== Zymomonas mobilis ZM4 in undiluted switchgrass hydrolysate compared with glucose minimal medium (rows 1–305 of 610) ==

Zymomonas mobilis ZM4 was grown anaerobically in undiluted AFEX-pretreated switchgrass hydrolysate, and compared with cells grown in glucose minimal medium. Both were harvested at the same optical density. Undiluted hydrolysate carries the full load of sugars, nutrients and pretreatment-derived inhibitors, and cells grown in it become markedly larger and elongated.

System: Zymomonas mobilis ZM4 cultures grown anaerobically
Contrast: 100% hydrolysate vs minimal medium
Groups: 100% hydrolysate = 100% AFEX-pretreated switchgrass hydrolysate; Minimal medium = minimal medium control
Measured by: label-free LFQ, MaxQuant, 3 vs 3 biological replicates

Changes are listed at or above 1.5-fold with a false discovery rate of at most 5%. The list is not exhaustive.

Of 1415 proteins compared, 287 were higher and 323 lower in “100% hydrolysate” than in “Minimal medium”.

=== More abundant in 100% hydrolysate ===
ZMO1382 – Aminotransferase class-III | 6000-fold, 3/3 agree
ZMO1449 – Mannitol dehydrogenase domain protein | 59-fold, 3/3 agree
ZMO0293 – Sugar transporter | 19-fold, 3/3 agree
ZMO1381 – Aminoglycoside phosphotransferase | 14-fold, 3/3 agree
ZMO1945 – Phenazine biosynthesis protein PhzF family | 12-fold, 3/3 agree
ZMO0809 – UPF0235 protein ZMO0809 | 9.4-fold, 3/3 agree
ZMO1540 – FeoA family protein | 8.7-fold, 3/3 agree
ZMO1581 – Antibiotic biosynthesis monooxygenase | 8.2-fold, 3/3 agree
ZMO1851 – Flavodoxin | 7.8-fold, 3/3 agree
ZMO0064 – Carbohydrate-selective porin OprB | 6.9-fold, 3/3 agree
ZMO0101 – NAD-dependent epimerase/dehydratase | 6.5-fold, 3/3 agree
adhA – Alcohol dehydrogenase 1 | 6.3-fold, 3/3 agree
ZMO0031 – TonB-dependent receptor | 5.1-fold, 3/3 agree
ZMO1696 – Zinc-type alcohol dehydrogenase-like protein | 4.9-fold, 3/3 agree
ZMO1682 – Aminotransferase | 4.7-fold, 3/3 agree
ZMO1679 – AMP nucleosidase | 4.5-fold, 3/3 agree
ZMO0940 – Transcriptional regulator, MarR family | 4.2-fold, 3/3 agree
ZMO0694 – YfdX protein | 4-fold, 3/3 agree
atpH – ATP synthase subunit delta | 3.9-fold, 3/3 agree
ZMO0265 – Uncharacterized protein | 3.9-fold, 3/3 agree
ZMO0084 – CheX protein | 3.9-fold, 3/3 agree
ZMO0169 – Short-chain dehydrogenase/reductase SDR | 3.9-fold, 3/3 agree
ZMO1377 – OmpL-like beta-barrel porin-2 | 3.9-fold, 3/3 agree
ZMO0282 – Efflux transporter, RND family, MFP subunit | 3.6-fold, 3/3 agree
ZMO0285 – RND efflux system, outer membrane lipoprotein, NodT family | 3.6-fold, 3/3 agree
ZMO0156 – Uncharacterized protein | 3.5-fold, 3/3 agree
ZMO1457 – Lysosomal dipeptide transporter MFSD1 | 3.5-fold, 3/3 agree
ZMO0989 – Heat shock protein Hsp20 | 3.5-fold, 3/3 agree
ZMO0976 – Mutant aldo/keto reductase | 3.4-fold, 3/3 agree
ZMO0318 – Short-chain dehydrogenase/reductase SDR | 3.4-fold, 3/3 agree
ZMO0298 – Uncharacterized protein | 3.3-fold, 3/3 agree
hisI – Phosphoribosyl-AMP cyclohydrolase | 3.3-fold, 3/3 agree
ZMO0736 – Biotin carboxyl carrier protein of acetyl-CoA carboxylase | 3.2-fold, 3/3 agree
ZMO1805 – phosphoglycolate phosphatase | 3.2-fold, 3/3 agree
ZMO1753 – ferredoxin--NADP(+) reductase | 3.2-fold, 3/3 agree
ZMO0935 – Glutathione S-transferase domain protein | 3.1-fold, 3/3 agree
ZMOp408 | 3.1-fold, 3/3 agree
atpB – ATP synthase subunit a | 3.1-fold, 3/3 agree
ZMO0269 – Uncharacterized protein | 3.1-fold, 3/3 agree
ZMOp111 | 3-fold, 3/3 agree
ZMO1541 – Ferrous iron transport protein B | 2.9-fold, 3/3 agree
ZMO1631 – TonB-dependent siderophore receptor | 2.9-fold, 3/3 agree
ZMO1963 – Citrate synthase | 2.9-fold, 3/3 agree
dapE – Succinyl-diaminopimelate desuccinylase | 2.9-fold, 3/3 agree
ZMO0945 – Aldose 1-epimerase | 2.8-fold, 3/3 agree
ZMO1478 | 2.8-fold, 3/3 agree
ZMO0142 – Pyridoxal phosphate homeostasis protein | 2.8-fold, 3/3 agree
ZMO0662 – Adenylosuccinate lyase | 2.8-fold, 3/3 agree
ZMO1705 – Thioredoxin domain protein | 2.8-fold, 3/3 agree
ZMO0037 – PTS IIA-like nitrogen-regulatory protein PtsN | 2.8-fold, 3/3 agree
ZMO0706 | 2.8-fold, 3/3 agree
ZMO1570 – Formate acetyltransferase | 2.8-fold, 3/3 agree
ZMO0122 – Uncharacterized protein | 2.8-fold, 3/3 agree
ZMO0669 | 2.8-fold, 3/3 agree
ZMO0110 – Glycosyl transferase family 2 | 2.8-fold, 3/3 agree
ZMO1026 – Uncharacterized protein | 2.7-fold, 3/3 agree
ZMO0784 | 2.7-fold, 3/3 agree
ZMO0079 – Response regulator receiver protein | 2.7-fold, 3/3 agree
ZMO1806 – Acetyltransferase | 2.7-fold, 3/3 agree
ZMO1531 | 2.6-fold, 3/3 agree
ZMO0283 – Efflux pump membrane transporter | 2.6-fold, 3/3 agree
ZMO0472 – RpsU-divergently transcribed protein | 2.6-fold, 3/3 agree
eda – 2-dehydro-3-deoxy-phosphogluconate aldolase | 2.6-fold, 3/3 agree
ZMO1211 – Pyridine nucleotide-disulfide oxidoreductase dimerization region | 2.6-fold, 3/3 agree
ZMO0278 – 3'-5' exonuclease | 2.6-fold, 3/3 agree
ZMO1107 – Transcriptional regulator, AsnC family | 2.6-fold, 3/3 agree
gnl – Gluconolactonase | 2.6-fold, 3/3 agree
ZMO1100 – Nucleotidyl transferase | 2.6-fold, 3/3 agree
ZMO0251 – Endoribonuclease L-PSP | 2.6-fold, 3/3 agree
ZMO0693 – OsmC family protein | 2.6-fold, 3/3 agree
atpG – ATP synthase gamma chain | 2.5-fold, 3/3 agree
ZMO0668 – ATP synthase F(0) sector subunit c | 2.5-fold, 3/3 agree
ZMO0173 – Cell division protein ZapA | 2.5-fold, 3/3 agree
ZMO0407 – GcrA cell cycle regulator | 2.5-fold, 3/3 agree
ZMO0041 | 2.5-fold, 3/3 agree
secB – Protein-export protein SecB | 2.5-fold, 3/3 agree
hisB – Imidazoleglycerol-phosphate dehydratase | 2.5-fold, 3/3 agree
ZMO0675 – Transcriptional regulator, LysR family | 2.5-fold, 3/3 agree
panC – Pantothenate synthetase | 2.5-fold, 3/3 agree
ZMO0544 – Isocitrate dehydrogenase [NADP] | 2.5-fold, 3/3 agree
ZMO0038 | 2.5-fold, 3/3 agree
def – Peptide deformylase | 2.4-fold, 3/3 agree
ZMO1520 – DUF2093 domain-containing protein | 2.4-fold, 3/3 agree
ZMO1950 – Aminotransferase | 2.4-fold, 3/3 agree
ZMO1569 – Pyruvate formate-lyase-activating enzyme | 2.4-fold, 3/3 agree
ZMO1949 – Ribosyldihydronicotinamide dehydrogenase (Quinone) | 2.4-fold, 3/3 agree
ZMO1347 – Aromatic amino acid beta-eliminating lyase/threonine aldolase | 2.4-fold, 3/3 agree
ZMO0857 – Cytoplasmic protein | 2.4-fold, 3/3 agree
ZMO1885 – NADH:flavin oxidoreductase/NADH oxidase | 2.4-fold, 3/3 agree
ZMO0671 | 2.4-fold, 3/3 agree
ZMO0855 – Polyprenyl synthetase | 2.4-fold, 3/3 agree
ZMO1131 – Cyclase/dehydrase | 2.3-fold, 3/3 agree
ZMO1496 | 2.3-fold, 3/3 agree
ZMO1603 – Beta-lactamase hydrolase-like protein phosphatase-like domain-containing protein | 2.3-fold, 3/3 agree
ZMO1060 – Superoxide dismutase | 2.3-fold, 3/3 agree
ZMO0963 – Transcriptional regulator, TetR family | 2.3-fold, 3/3 agree
ZMO1158 – Aspartate racemase | 2.3-fold, 3/3 agree
infC – Translation initiation factor IF-3 | 2.3-fold, 3/3 agree
acpP – Acyl carrier protein | 2.3-fold, 3/3 agree
ZMO0734 | 2.3-fold, 3/3 agree
ZMO0221 – Transcriptional regulator, CarD family | 2.3-fold, 3/3 agree
adhB – Alcohol dehydrogenase 2 | 2.2-fold, 3/3 agree
ZMO1270 – 8-amino-7-oxononanoate synthase | 2.2-fold, 3/3 agree
ZMO0003 | 2.2-fold, 3/3 agree
ZMO1301 – WavE lipopolysaccharide synthesis | 2.2-fold, 3/3 agree
leuB – 3-isopropylmalate dehydrogenase | 2.2-fold, 3/3 agree
ZMO1374 – NAD-dependent epimerase/dehydratase | 2.2-fold, 3/3 agree
ZMO1426 – DNA repair protein RadC | 2.2-fold, 3/3 agree
queF – NADPH-dependent 7-cyano-7-deazaguanine reductase | 2.2-fold, 3/3 agree
ZMO1235 – Ferric uptake regulator, Fur family | 2.2-fold, 3/3 agree
ZMOp129 | 2.2-fold, 3/3 agree
ZMO1993 – Alcohol dehydrogenase GroES domain protein | 2.2-fold, 3/3 agree
ZMO0785 – Putative pre-16S rRNA nuclease | 2.2-fold, 3/3 agree
ZMO0267 – Aspartyl protease | 2.2-fold, 3/3 agree
ZMO0971 – Adenine deaminase | 2.2-fold, 3/3 agree
ZMO1681 – Uncharacterized transporter ZMO1681 | 2.2-fold, 3/3 agree
ZMO2012 – Carrier domain-containing protein | 2.1-fold, 3/3 agree
ZMO1680 – Extensin family protein | 2.1-fold, 3/3 agree
ZMO1412 – Transcriptional regulator, MucR family | 2.1-fold, 3/3 agree
ZMO0027 | 2.1-fold, 3/3 agree
ZMO1619 – GatB/YqeY domain-containing protein | 2.1-fold, 3/3 agree
ilvC – Ketol-acid reductoisomerase (NADP(+)) | 2.1-fold, 3/3 agree
ZMO1887 – Isochorismatase hydrolase | 2.1-fold, 3/3 agree
hrcA – Heat-inducible transcription repressor HrcA | 2.1-fold, 3/3 agree
ZMO0242 – H+transporting two-sector ATPase delta/epsilon subunit | 2.1-fold, 3/3 agree
ZMO1732 – Alkyl hydroperoxide reductase C | 2.1-fold, 3/3 agree
thiG – Thiazole synthase | 2.1-fold, 3/3 agree
ZMO0886 – DUF192 domain-containing protein | 2.1-fold, 3/3 agree
ZMO0231 – Uncharacterized protein | 2.1-fold, 3/3 agree
ZMO0403 – Ppx/GppA phosphatase | 2.1-fold, 3/3 agree
ZMO1871 | 2.1-fold, 3/3 agree
ZMO0070 – Glutaredoxin, GrxB family | 2.1-fold, 3/3 agree
ZMO1097 – Thioredoxin | 2.1-fold, 3/3 agree
ZMO0125 – Cys-tRNA(Pro)/Cys-tRNA(Cys) deacylase | 2.1-fold, 3/3 agree
ilvD – Dihydroxy-acid dehydratase | 2.1-fold, 3/3 agree
leuD – 3-isopropylmalate dehydratase small subunit | 2.1-fold, 3/3 agree
ZMO1992 – Carboxymethylenebutenolidase | 2.1-fold, 3/3 agree
gfo – Glucose--fructose oxidoreductase | 2.1-fold, 3/3 agree
ZMOp434 | 2.1-fold, 3/3 agree
glk – Glucokinase | 2.1-fold, 3/3 agree
ZMO0631 – Sigma54 specific transcriptional regulator, Fis family | 2.1-fold, 3/3 agree
ZMO1873 – Glutaredoxin | 2-fold, 3/3 agree
hslV – ATP-dependent protease subunit HslV | 2-fold, 3/3 agree
ZMO1944 – Transcriptional regulator, GntR family with aminotransferase domain | 2-fold, 3/3 agree
cysH – Phosphoadenosine 5'-phosphosulfate reductase | 2-fold, 3/3 agree
ZMO1348 | 2-fold, 3/3 agree
rnc – Ribonuclease 3 | 2-fold, 3/3 agree
ZMO1350 – Molybdopterin binding domain protein | 2-fold, 3/3 agree
ZMO0263 – Aspartyl protease | 2-fold, 3/3 agree

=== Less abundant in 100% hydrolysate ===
ZMO0252 – Major intrinsic protein | 1800-fold, 3/3 agree
ZMO0253 – Type I secretion outer membrane protein, TolC family | 370-fold, 2/2 agree
ZMO1522 – TonB-dependent receptor | 150-fold, 3/3 agree
ZMO1260 – TonB-dependent receptor | 140-fold, 2/2 agree
ZMO1040 – TonB-dependent receptor | 75-fold, 3/3 agree
ZMO1587 – Uncharacterized protein | 48-fold, 3/3 agree
ZMO0399 – Peptidase S74 domain-containing protein | 46-fold, 3/3 agree
ZMO1815 – TonB-dependent siderophore receptor | 45-fold, 2/2 agree
ZMO0254 – Type I secretion system ATPase | 22-fold, 2/2 agree
ZMO0255 – Type I secretion membrane fusion protein, HlyD family | 21-fold, 2/2 agree
ZMO0128 – TonB-dependent receptor | 20-fold, 3/3 agree
ZMO0912 – DUF885 domain-containing protein | 19-fold, 3/3 agree
ZMO0387 – Phage major head protein | 17-fold, 3/3 agree
ZMO1298 – TonB-dependent receptor plug | 16-fold, 3/3 agree
ZMO0561 – TonB-dependent receptor plug | 16-fold, 3/3 agree
ZMO1475 – TonB-dependent receptor plug | 15-fold, 3/3 agree
ZMO1593 – Peptidase M61 domain protein | 14-fold, 3/3 agree
ZMO1527 – Acriflavin resistance protein | 14-fold, 3/3 agree
ZMO0479 – Peptidoglycan-binding LysM | 13-fold, 3/3 agree
ZMO0560 – Aminotransferase class I and II | 12-fold, 3/3 agree
ZMO1825 – Nitrogenase molybdenum-iron protein beta chain | 11-fold, 3/3 agree
ZMO0902 – TonB-dependent receptor | 10-fold, 3/3 agree
ZMO1291 – Peptidase S10 serine carboxypeptidase | 8.1-fold, 3/3 agree
ZMO0801 – Secretion protein HlyD family protein | 8.1-fold, 3/3 agree
phoC – Acid phosphatase | 7.2-fold, 3/3 agree
ZMO1528 – Acriflavin resistance protein | 7-fold, 3/3 agree
ZMO0131 – Metallophosphoesterase | 7-fold, 3/3 agree
ZMO1265 – Metal-binding protein | 6.9-fold, 3/3 agree
ZMO1828 – Nitrogen fixation protein NifX | 6.9-fold, 3/3 agree
mscL – Large-conductance mechanosensitive channel | 6.6-fold, 3/3 agree
ZMO0786 – Membrane bound FAD containing D-sorbitol dehydrogenase | 6.6-fold, 2/2 agree
ZMO0919 – diguanylate cyclase | 6.5-fold, 3/3 agree
ZMO1892 – Lipoprotein | 6.2-fold, 3/3 agree
ZMO0127 – S1/P1 nuclease | 6.1-fold, 3/3 agree
ZMO1261 – Extracellular solute-binding protein family 3 | 6-fold, 3/3 agree
ZMO1816 – Nif-specific regulatory protein | 6-fold, 3/3 agree
ZMO1403 – Peptidase M23 | 5.9-fold, 3/3 agree
ZMO1529 – Efflux transporter, RND family, MFP subunit | 5.6-fold, 3/3 agree
ZMO0258 – histidine kinase | 5.6-fold, 3/3 agree
ZMO0657 – Arginine/ornithine succinyltransferase subunit | 5.5-fold, 3/3 agree
ZMO0145 – Peptidase M28 | 5.4-fold, 3/3 agree
ZMO1264 – Mandelate racemase/muconate lactonizing protein | 5.1-fold, 3/3 agree
ZMO1272 – Succinylglutamic semialdehyde dehydrogenase | 5-fold, 3/3 agree
ZMO0767 – Uncharacterized protein | 5-fold, 3/3 agree
ZMO1216 – histidine kinase | 5-fold, 3/3 agree
ZMO1525 – RND efflux system, outer membrane lipoprotein, NodT family | 4.9-fold, 3/3 agree
ZMO0571 – Binding-protein-dependent transport systems inner membrane component | 4.9-fold, 3/3 agree
ZMO1521 – Uncharacterized protein | 4.8-fold, 3/3 agree
ZMO1174 – Surface antigen (D15) | 4.8-fold, 3/3 agree
ZMO0166 | 4.7-fold, 3/3 agree
ZMO0805 – NLP/P60 protein | 4.7-fold, 3/3 agree
ZMO0992 – Peptidase S10 serine carboxypeptidase | 4.7-fold, 3/3 agree
ZMO0087 – Uncharacterized protein | 4.6-fold, 3/3 agree
ZMO0390 – Uncharacterized protein | 4.5-fold, 2/2 agree
ZMO0798 – RND efflux system, outer membrane lipoprotein, NodT family | 4.5-fold, 3/3 agree
ZMO0223 – Putative auto-transporter adhesin head GIN domain-containing protein | 4.2-fold, 3/3 agree
ZMO0188 – TonB-dependent siderophore receptor | 4.1-fold, 3/3 agree
ZMO0979 – TonB-dependent receptor | 4-fold, 3/3 agree
ZMO1969 – Sel1 domain protein repeat-containing protein | 4-fold, 3/3 agree
ZMO0794 – Prolyl oligopeptidase | 3.9-fold, 3/3 agree
ZMO1764 – ErfK/YbiS/YcfS/YnhG family protein | 3.7-fold, 3/3 agree
sacC – Extracellular sucrase | 3.7-fold, 3/3 agree
ZMO0133 – Sel1 domain protein repeat-containing protein | 3.7-fold, 3/3 agree
ZMO1196 – Major facilitator superfamily MFS_1 | 3.6-fold, 3/3 agree
ZMO1717 – TonB family protein | 3.6-fold, 3/3 agree
ZMO1715 – Biopolymer transport protein ExbD/TolR | 3.5-fold, 3/3 agree
ZMO0162 – Protein TolR | 3.5-fold, 3/3 agree
ZMO1716 – Biopolymer transport protein ExbB | 3.5-fold, 3/3 agree
ZMO0722 – Endothelin-converting enzyme 1 | 3.4-fold, 3/3 agree
ZMO1563 – Salt-induced outer membrane protein | 3.4-fold, 3/3 agree
ZMO0947 – Glycosyl transferase family 2 | 3.3-fold, 3/3 agree
ZMO0598 – Integrase family protein | 3.2-fold, 2/2 agree
flgH – Flagellar L-ring protein | 3.1-fold, 3/3 agree
ZMO1081 – CobQ/CobB/MinD/ParA nucleotide binding domain-containing protein | 3.1-fold, 3/3 agree
ZMO0788 – Gluconate 2-dehydrogenase (Acceptor) | 3.1-fold, 3/3 agree
ZMO0632 | 3.1-fold, 3/3 agree
ZMO1781 – MscS Mechanosensitive ion channel | 3.1-fold, 3/3 agree
ZMO0787 – Glucose-methanol-choline oxidoreductase | 3.1-fold, 3/3 agree
ZMO0164 – Cell division and transport-associated protein TolA | 3.1-fold, 3/3 agree
ZMO1848 – Periplasmic binding protein | 3-fold, 3/3 agree
ZMO0654 – Chitooligosaccharide deacetylase | 3-fold, 3/3 agree
ZMO1085 – Cellulose synthase operon C domain protein | 3-fold, 3/3 agree
ZMO0161 – MotA/TolQ/ExbB proton channel | 2.9-fold, 3/3 agree
ZMO0573 – Glutaredoxin, GrxB family | 2.9-fold, 2/2 agree
ZMO0629 – Flagellin | 2.8-fold, 3/3 agree
ZMO1861 – 2-nitropropane dioxygenase NPD | 2.8-fold, 3/3 agree
ZMO0642 – Flagellar protein FliL | 2.8-fold, 3/3 agree
ZMO1422 – Peptidase M16 domain protein | 2.8-fold, 3/3 agree
ZMO1524 – EamA domain-containing protein | 2.8-fold, 3/3 agree
ZMO1497 – Amino acid permease-associated region | 2.8-fold, 3/3 agree
ZMO0824 – Uncharacterized protein | 2.8-fold, 3/3 agree
ZMO1055 – Diguanylate cyclase/phosphodiesterase | 2.8-fold, 3/3 agree
ZMO0688 – Auxin Efflux Carrier | 2.8-fold, 3/3 agree
ZMO0197 – Penicillin-binding protein 1A | 2.8-fold, 3/3 agree
ZMO1962 – histidine kinase | 2.8-fold, 3/3 agree
ZMO1387 – Two component transcriptional regulator, winged helix family | 2.7-fold, 3/3 agree
ZMO1604 – Phosphodiesterase I | 2.7-fold, 3/3 agree
ZMO1838 – TOBE domain protein | 2.7-fold, 3/3 agree
ZMOp327 | 2.7-fold, 3/3 agree
ispH – 4-hydroxy-3-methylbut-2-enyl diphosphate reductase | 2.6-fold, 3/3 agree
ZMOp211 | 2.6-fold, 3/3 agree
ZMO1670 – Uncharacterized protein | 2.6-fold, 3/3 agree
ZMO0651 – Flagellar hook-associated protein 2 | 2.6-fold, 3/3 agree
ZMO0610 – Flagellar basal-body rod protein FlgF | 2.6-fold, 3/3 agree
ZMO0613 – Flagellar basal-body rod protein FlgC | 2.6-fold, 3/3 agree
ZMO2025 – Biopolymer transport protein ExbD/TolR | 2.5-fold, 3/3 agree
ZMO1739 – Signal transduction histidine kinase, LytS | 2.5-fold, 3/3 agree
ZMO0604 – Flagellin domain protein | 2.5-fold, 3/3 agree
ZMO0718 | 2.5-fold, 3/3 agree
ZMO0778 – Acriflavin resistance protein | 2.5-fold, 3/3 agree
ZMO1344 – Aldo/keto reductase | 2.4-fold, 3/3 agree
ZMO1468 – Uncharacterized protein | 2.4-fold, 3/3 agree
ZMO1105 – histidine kinase | 2.4-fold, 3/3 agree
ZMO1961 – DUF2336 domain-containing protein | 2.4-fold, 3/3 agree
ZMO0868 – Hopene-associated glycosyltransferase HpnB | 2.4-fold, 3/3 agree
ZMO1394 – Permease YjgP/YjgQ family protein | 2.4-fold, 3/3 agree
ZMO0634 – Flagellar M-ring protein FliF | 2.4-fold, 3/3 agree
ZMO0061 – Histidine acid phosphatase | 2.4-fold, 3/3 agree
uvrB – UvrABC system protein B | 2.3-fold, 3/3 agree
ZMO1919 – Thiol-disulfide isomerase | 2.3-fold, 2/2 agree
ZMO1167 – Peptidase S15 | 2.3-fold, 3/3 agree
ZMO1589 – TIR protein | 2.3-fold, 3/3 agree
ZMO0626 – RNA polymerase, sigma 28 subunit, FliA/WhiG | 2.3-fold, 3/3 agree
dxs1 – 1-deoxy-D-xylulose-5-phosphate synthase 1 | 2.3-fold, 3/3 agree
ZMO0085 – Methyl-accepting chemotaxis sensory transducer | 2.3-fold, 3/3 agree
ZMO0710 – DUF2066 domain-containing protein | 2.3-fold, 3/3 agree
ZMO0744 – Transporter | 2.3-fold, 2/2 agree
ZMO0562 – Aminotransferase class I and II | 2.3-fold, 2/2 agree
ZMO1966 – DUF4062 domain-containing protein | 2.3-fold, 3/3 agree
ZMO0920 – C-type lysozyme inhibitor domain-containing protein | 2.3-fold, 3/3 agree
ZMO1084 – Cyclic di-GMP-binding protein | 2.3-fold, 3/3 agree
ZMO0643 – Flagellar motor switch protein FliM | 2.2-fold, 3/3 agree
ZMO0026 – Sel1 domain protein repeat-containing protein | 2.2-fold, 3/3 agree
ZMO1685 – D-3-phosphoglycerate dehydrogenase | 2.2-fold, 3/3 agree
ZMO1268 – DNA-binding MarR family transcriptional regulator | 2.2-fold, 3/3 agree
ZMO1393 – Permease YjgP/YjgQ family protein | 2.2-fold, 3/3 agree
ZMO0572 – ABC transporter, conserved site | 2.2-fold, 3/3 agree
ZMO0609 – Flagellar basal-body rod protein FlgG | 2.2-fold, 3/3 agree
ZMO1561 – Short-chain dehydrogenase/reductase SDR | 2.2-fold, 3/3 agree
ZMO0937 – Aromatic-amino-acid transaminase | 2.2-fold, 3/3 agree
ZMO1456 – Lysine exporter protein (LYSE/YGGA) | 2.2-fold, 3/3 agree
ZMO1148 | 2.2-fold, 3/3 agree
ZMO0987 | 2.2-fold, 3/3 agree
ZMOp238 | 2.2-fold, 3/3 agree
ZMO1786 – Uncharacterized protein | 2.2-fold, 3/3 agree
ZMO0603 – Flagellar motor protein MotA | 2.2-fold, 3/3 agree
ZMO0612 – Basal-body rod modification protein FlgD | 2.2-fold, 3/3 agree
ZMO1872 – DUF4230 domain-containing protein | 2.1-fold, 3/3 agree
ZMO0495 – Translocation and assembly module TamB C-terminal domain-containing protein | 2.1-fold, 3/3 agree
ZMO0605 – Flagellar hook-associated protein 1 | 2.1-fold, 3/3 agree

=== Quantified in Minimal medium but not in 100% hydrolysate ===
ZMO1824 – Nitrogenase protein alpha chain | 3/3 replicates
ZMO0001 – TonB-dependent receptor plug | 3/3 replicates
ZMO1986 – TonB-dependent receptor plug | 3/3 replicates
ZMO0925 – Cold-shock DNA-binding domain protein | 3/3 replicates
ZMO0393 – Uncharacterized protein | 3/3 replicates
ZMO1826 – Nitrogenase iron-molybdenum cofactor biosynthesis protein NifE | 3/3 replicates

Stress-related proteins rise. They include the RND efflux components ZMO0282 and ZMO0285, the small heat shock protein Hsp20 and alcohol dehydrogenase 1 (adhA). The type I secretion system encoded by ZMO0253–ZMO0255 falls strongly, as do the major intrinsic protein ZMO0252 and many TonB-dependent receptors. The nitrogenase alpha chain is not detected in undiluted hydrolysate.